# Map4, Microtubule-associated protein 4, Rattus norvegicus

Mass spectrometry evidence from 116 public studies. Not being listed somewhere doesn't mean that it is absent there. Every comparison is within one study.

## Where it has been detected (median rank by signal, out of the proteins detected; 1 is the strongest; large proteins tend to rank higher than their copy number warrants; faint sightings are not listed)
  neurointermediate lobe of pituitary: #54 of 7400 (2 studies, 51 to 57)
  cardiomyocyte-neuron co-culture: #100 of 2500 (1 study)
  R28 cells: #140 of 4200 (1 study)
  ependymal cells: #86 of 1100 (1 study)
  cardiomyocytes: #170 of 3500 (4 studies, 110 to 280)
  cultured neuronal cells: #240 of 6300 (1 study)
  trigeminal ganglion: #220 of 4800 (1 study)
  left atrium: #250 of 5600 (1 study)
  cardiac fibroblasts: #190 of 2800 (1 study)
  cerebellar white matter: #250 of 4900 (1 study)
  right atrium: #280 of 5700 (1 study)
  primitive heart tube: #310 of 7100 (1 study)
  heart ventricle: #180 of 2100 (1 study)
  left ventricle: #320 of 5400 (1 study)
  cerebellum molecular layer: #340 of 5100 (1 study)
  lung: #340 of 5100 (3 studies, 280 to 340)
  bone marrow mesenchymal stromal cells: #450 of 7300 (1 study)
  oligodendrocyte precursor cells: #310 of 3400 (1 study)
  heart left ventricle: #310 of 3300 (5 studies, 86 to 570)
  hippocampus: #350 of 4200 (10 studies, middle half 240 to 440)
  heart primordium: #500 of 7200 (1 study)
  lateral septum: #360 of 3800 (1 study)
  atrial cardiomyocytes: #420 of 4400 (1 study)
  INS-1 cells: #470 of 5000 (1 study)
  right ventricle: #370 of 3200 (2 studies, 370 to 380)
  astrocytes: #330 of 2200 (2 studies, 280 to 370)
  medial prefrontal cortex: #470 of 4500 (1 study)
  medial amygdala: #490 of 4500 (1 study)
  NR8383 cells: #440 of 3700 (2 studies, 360 to 530)
  spinal dorsal horn: #320 of 1700 (1 study)
  neocortex: #450 of 3300 (1 study)
  spinal cord: #620 of 5500 (4 studies, 380 to 980)
  heart: #380 of 2100 (13 studies, middle half 250 to 480)
  glomerulus: #710 of 6200 (1 study)
  PC12 cells: #540 of 3600 (3 studies, 130 to 640)
  spleen: #490 of 2600 (1 study)
  RCS cells: #560 of 3400 (1 study)
  nucleus accumbens: #770 of 5900 (2 studies, 730 to 810)
  cerebral cortex: #630 of 3900 (1 study)
  liver microtissues: #300 of 880 (1 study)
  skeletal muscle: #530 of 2600 (2 studies, 510 to 560)
  INS-1E cells: #870 of 6300 (2 studies, 180 to 1600)
  Sertoli cells: #740 of 4400 (1 study)
  cortical neurons: #660 of 3300 (2 studies, 330 to 980)
  muscle: #450 of 1400 (1 study)
  C6 cells: #390 of 1100 (2 studies, 380 to 400)
  spermatids: #800 of 4200 (1 study)
  INS-1 832/13 cells: #710 of 3200 (1 study)
  colon: #530 of 1800 (1 study)
  testis: #710 of 3000 (4 studies, 670 to 860)
  brain: #710 of 2800 (6 studies, 110 to 900)
  kidney tubules: #1100 of 5900 (1 study)
  frontal cortex: #1100 of 5800 (2 studies, 590 to 1600)
  spermatocytes: #950 of 4300 (1 study)
  kidney: #960 of 4000 (6 studies, 780 to 1400)
  NR8383 macrophages: #560 of 1300 (1 study)
  retina: #420 of 690 (1 study)
  liver: #940 of 3300 (12 studies, middle half 810 to 1200)
  periodontal ligament: #410 of 600 (1 study)
  submandibular gland: #1200 of 4700 (1 study)
  visual cortex: #760 of 1900 (1 study)
  prostate: #1300 of 3900 (1 study)
  ovary: #1000 of 2400 (1 study)
  biotube graft: #850 of 1600 (1 study)
  plantaris muscle: #730 of 1100 (1 study)
  bronchoalveolar lavage fluid: #760 of 1100 (1 study)
  primary hepatocytes: #1200 of 2200 (1 study)

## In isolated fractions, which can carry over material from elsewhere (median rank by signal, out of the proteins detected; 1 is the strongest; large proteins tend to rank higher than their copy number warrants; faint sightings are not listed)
  right ventricle, mitochondria: #82 of 2500 (1 study)
  precision-cut lung slices, culture medium: #28 of 220 (1 study)
  PC12 cells, culture medium: #230 of 1600 (2 studies, 160 to 300)
  cultured neuronal cells, culture medium: #320 of 2900 (1 study)
  hippocampus, synaptosomes: #280 of 2100 (1 study)
  L6 myoblasts, membranes: #520 of 6200 (1 study)
  cardiomyocytes, membranes and myofilaments: #260 of 1500 (1 study)
  spermatids, manchette: #280 of 1700 (1 study)
  NR8383 cells, culture medium: #190 of 780 (1 study)
  hippocampus, synaptoneurosomes: #420 of 3800 (1 study)
  striatum, membranes: #350 of 2400 (1 study)
  frontal cortex, synaptosomes: #640 of 6700 (1 study)
  INS-1E cells, cytoplasm: #660 of 6800 (1 study)
  cultured neurons, membranes: #440 of 2300 (1 study)
  INS-1E cells, membranes: #1900 of 9300 (1 study)

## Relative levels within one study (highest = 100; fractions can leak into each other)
  lung 100, heart 99, skeletal muscle 60, spleen 56, down to liver 32
  lung 100, skeletal muscle 61, testis 45, kidney 36
  fractions of INS-1E cells: cytoplasm 100, whole 26, membranes 20, nucleus 3

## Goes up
  heart tissue of rats | myocardial infarction vs sham operation, 15 days after operation | 1.6-fold (n=3)
  heart tissue of rats | 15 days vs day of myocardial infarction, untreated | 3.8-fold (n=3)
  membrane-enriched fraction of rat L6 myoblast cell line differentiated into myotubes | 3 days of differentiation vs undifferentiated myoblasts | 1.4-fold (n=3)
  membrane-enriched fraction of rat L6 myoblast cell line differentiated into myotubes | 7-day myotubes vs undifferentiated myoblasts | 1.5-fold (n=3)

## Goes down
  lung tissue of rats | 24 h after oleic acid vs before treatment | 1.5-fold (n=3)

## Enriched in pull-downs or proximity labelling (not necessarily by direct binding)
  streptavidin pull-downs from adult rat cardiomyocytes expressing Cavβ2b-V5-APEX2, treated with biotin-phenol | biotinylated (+H2O2) vs non-activated (-H2O2) Cavβ2b-APEX2 pull-down | quantified only in with H2O2 (n=3)
  streptavidin pull-downs of biotinylated proteins from cultured rat cortical neurons expressing BioID2 fusions | TTBK2 pull-down vs GFP control | 20-fold (n=3)

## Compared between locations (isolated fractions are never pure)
  Rattus norvegicus | brain vs liver | 1.6-fold higher (n=3)
  femoral bone tissue of rats | defect callus with scaffold vs contralateral bone, non-diabetic rats, 21 days | 1.7-fold higher (n=4)
  femoral bone tissue of rats | defect callus with scaffold vs contralateral bone, diabetic rats, 21 days | 2.2-fold higher (n=4)
  Rattus norvegicus INS-1E cells | cytoplasm vs total lysate | 2.8-fold higher (n=3)
  Rattus norvegicus INS-1E cells | membrane fraction vs total lysate | 1.6-fold lower (n=3)
  Rattus norvegicus INS-1E cells | nucleus vs total lysate | 11-fold lower (n=3)
  Rattus norvegicus | kidney vs lung | 2.8-fold lower (n=8, technical repeats)
  Rattus norvegicus | lung vs kidney | 2.6-fold higher (n=4)
  Rattus norvegicus | skeletal muscle vs liver, both fresh frozen | 3.7-fold higher (n=4)
  Rattus norvegicus | leg muscle vs kidney | 1.9-fold higher (n=4)
  Rattus norvegicus | testis vs liver, both fresh frozen | 2.7-fold higher (n=4)

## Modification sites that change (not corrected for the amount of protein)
  S324 phosphorylation (Q5M7W5): differentiated rat L6 myotubes | hyperosmotic stress vs untreated | 6.6-fold higher (n=3)
  S522 phosphorylation (Q5M7W5): kidney of Wistar rats | tacrolimus vs DMSO/PEG vehicle | 1.4-fold lower (n=5)
  S599 phosphorylation (Q5M7W5): differentiated rat L6 myotubes | thapsigargin vs untreated | quantified only in thapsigargin (n=4)
  S629 phosphorylation (Q5M7W5): differentiated rat L6 myotubes | DNP vs untreated | 2.6-fold higher (n=4)
  S827 phosphorylation (Q5M7W5): differentiated rat L6 myotubes | hyperosmotic stress vs untreated | 2.5-fold higher (n=3)
  S872 phosphorylation (Q5M7W5): differentiated rat L6 myotubes | DNP vs untreated | 4-fold higher (n=4)
  S872 phosphorylation (Q5M7W5): differentiated rat L6 myotubes | aripiprazole vs untreated | 4-fold higher (n=4)
  S877 phosphorylation (Q5M7W5): differentiated rat L6 myotubes | aripiprazole vs untreated | 2-fold lower (n=4)
  S902 phosphorylation (Q5M7W5): differentiated rat L6 myotubes | aripiprazole vs untreated | 6.3-fold higher (n=4)
  S978 phosphorylation (Q5M7W5): differentiated rat L6 myotubes | DNP vs untreated | 1.9-fold lower (n=4)
  T659 phosphorylation (Q5M7W5): differentiated rat L6 myotubes | DNP vs untreated | 1.8-fold lower (n=4)
  T848 phosphorylation (Q5M7W5): differentiated rat L6 myotubes | hyperosmotic stress vs untreated | 2-fold lower (n=3)
  T899 phosphorylation (Q5M7W5): differentiated rat L6 myotubes | DNP vs untreated | 6.5-fold higher (n=4)
  T899 phosphorylation (Q5M7W5): differentiated rat L6 myotubes | aripiprazole vs untreated | quantified only in aripiprazole (n=4)
  T899 phosphorylation (Q5M7W5): differentiated rat L6 myotubes | hyperosmotic stress vs untreated | 2.2-fold higher (n=3)